# tpiA – Triosephosphate isomerase in Escherichia coli

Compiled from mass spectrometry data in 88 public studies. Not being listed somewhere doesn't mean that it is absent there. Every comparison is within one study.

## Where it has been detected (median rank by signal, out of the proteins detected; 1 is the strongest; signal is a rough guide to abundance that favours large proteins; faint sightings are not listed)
adhered cells [rank 49 of 1000 (1 study)]
cultured cells (Escherichia coli with Eggerthella lenta) [rank 65 of 1300 (1 study)]
biofilm [rank 100 of 2100 (2 studies, 74 to 130)]
cultured cells (Escherichia coli with Escherichia phage hildybeyeler) [rank 120 of 2400 (1 study)]
cultured cells [rank 160 of 1600 (72 studies, middle half 100 to 230)]
cultured cells (Escherichia coli with Escherichia virus T7) [rank 220 of 2700 (1 study)]
cultured cells (Escherichia coli with Piromyces finnis) [rank 280 of 1600 (1 study)]
SNU-C5 cells (Homo sapiens with Escherichia coli) [rank 3900 of 9100 (1 study)]

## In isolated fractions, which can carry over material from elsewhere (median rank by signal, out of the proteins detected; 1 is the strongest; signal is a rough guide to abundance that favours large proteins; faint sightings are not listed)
culture medium (Escherichia phage lambda with Escherichia coli) [rank 25 of 1500 (1 study)]
cultured cells, soluble fraction [rank 100 of 2100 (1 study)]
cultured cells, soluble high molecular weight fraction [rank 99 of 1800 (1 study)]
cultured cells, Tris-soluble fraction [rank 98 of 830 (1 study)]
cultured cells, insoluble fraction [rank 180 of 1500 (4 studies, 120 to 210)]
cultured cells, 20S particles [rank 170 of 1100 (1 study)]
cultured cells, cell surface [rank 150 of 700 (1 study)]
cultured cells, 30S ribosomal particles [rank 220 of 1000 (1 study)]
cultured cells, ribosomes [rank 190 of 660 (1 study)]
cultured cells, OOPS interphase [rank 260 of 1100 (1 study)]
cultured cells, 40S particles [rank 300 of 1000 (1 study)]
cultured cells, protein aggregates [rank 610 of 2400 (1 study)]

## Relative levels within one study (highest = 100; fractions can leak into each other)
fractions of cultured cells: Tris-soluble fraction 100, Tris/Triton X-100-soluble fraction 8

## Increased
EPEC-0 infection (2 h) vs uninfected — human SNU-C5 colorectal cancer cells — 7.7-fold (n=2)
EPEC-1 infection (2 h) vs uninfected — human SNU-C5 colorectal cancer cells — 35-fold (n=2)
EPEC-2 infection (2 h) vs uninfected — human SNU-C5 colorectal cancer cells — 31-fold (n=2)
EPEC-1 TirAA infection (2 h) vs uninfected — human SNU-C5 colorectal cancer cells — 44-fold (n=2)

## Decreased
dnaKJ deletion vs wild type — Escherichia coli MG1655 cells grown in LB — 1.7-fold (n=2)
dnaKJ and lon deletion vs wild type — Escherichia coli MG1655 cells grown in LB — 1.7-fold (n=2)
periplasmic hGH production (DsbA signal peptide) vs empty vector — Escherichia coli W3110 Δrha cells carrying a rhamnose-inducible expression vector, grown in LB — 4.2-fold (n=3)
fur ryhB double deletion vs wild type, anaerobic growth — uropathogenic Escherichia coli CFT073 cells grown in MOPS glucose minimal medium — 1.6-fold (n=3)
aerobic vs anaerobic growth, wild type — uropathogenic Escherichia coli CFT073 cells grown in MOPS glucose minimal medium — 1.9-fold (n=3)
aerobic vs anaerobic growth, wild type — Escherichia coli K-12 MG1655 cells grown in MOPS glucose minimal medium — 2.2-fold (n=3)
90 min outgrowth vs stationary phase (0 min) — Escherichia coli K-12 cells growing in LB — 4-fold (n=2)
miaA deletion vs wild type — extraintestinal pathogenic Escherichia coli strain UTI89 grown in LB to mid-log phase — 2-fold (n=3)
sdsR deletion vs wild type — Escherichia coli K-12 MG1655 cells grown in Gutnick minimal medium and nitrogen-starved for 24 h — 1.4-fold (n=3)
nitroxoline-resistant mutant M10 vs wild type — Escherichia coli ATCC 25922 grown to early stationary phase in Mueller-Hinton broth — 1.7-fold (n=4)
K4M* strain vs K4e parental strain, during mevalonate production — engineered formatotrophic Escherichia coli K4 strains carrying the mevalonate pathway plasmid — 1.6-fold (n=4)
evolved K4Me1 vs K4e parental strain, during mevalonate production — engineered formatotrophic Escherichia coli K4 strains carrying the mevalonate pathway plasmid — 1.5-fold (n=4)
evolved K4Me2 vs K4e parental strain, during mevalonate production — engineered formatotrophic Escherichia coli K4 strains carrying the mevalonate pathway plasmid — 2.2-fold (n=4)
Resc4 expression vs natural metC expression — soluble fraction of E. coli delta metC cells grown in minimal medium to stationary phase — 1.6-fold (n=3)

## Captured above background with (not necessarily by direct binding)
DXPS-ABP 1 adduct pull-down vs biotin control — pull-downs from Escherichia coli MG1655 lysate with immobilized DXPS-ABP 1 adducts — 2.3-fold (n=3, technical repeats)

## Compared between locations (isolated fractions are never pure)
Tris/Triton X-100-soluble fraction vs Tris-soluble fraction — Escherichia coli K-12 MG1655 cells grown in LB to early stationary phase — 7.2-fold lower (n=3)
outer membrane vesicles vs parent whole bacteria — Escherichia coli cultured cells — 61-fold lower (n=3)